# Arabidopsis thaliana Protein-ribulosamine 3-kinase, chloroplastic (At3g61080)

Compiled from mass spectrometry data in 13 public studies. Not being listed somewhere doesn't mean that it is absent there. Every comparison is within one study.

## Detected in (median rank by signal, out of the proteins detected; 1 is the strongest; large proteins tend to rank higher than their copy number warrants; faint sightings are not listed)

- shoot [#2200 of 3700 (1 study)]
- whole plant [#3100 of 7300 (2 studies, 2800 to 3400)]
- seedling [#3200 of 6100 (5 studies, 1100 to 4000)]
- seed [#3800 of 7800 (1 study)]

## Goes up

- Arabidopsis thaliana plants; carbon starvation vs control with carbon, in atg5 knockout: 1.5-fold (n=4)

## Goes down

- leaves of mature rosette of Arabidopsis thaliana; ciaf1-1 mutant vs wild type Col-0: 1.6-fold (n=2)
- leaves of 28-day-old Arabidopsis thaliana plants; pNHP1 line vs wild type: 2.2-fold (n=3)
- leaves of 28-day-old Arabidopsis thaliana plants; pNHP2 line vs wild type: 1.9-fold (n=3)
- seedlings of Arabidopsis thaliana Col-0; gun1-101 clpc1 double mutant (20 days) vs wild type (11 days): 2.3-fold (n=3)
- seedlings of Arabidopsis thaliana Col-0; 150 mM NaCl for 2 days vs untreated, in Col-0: 2.5-fold (n=3)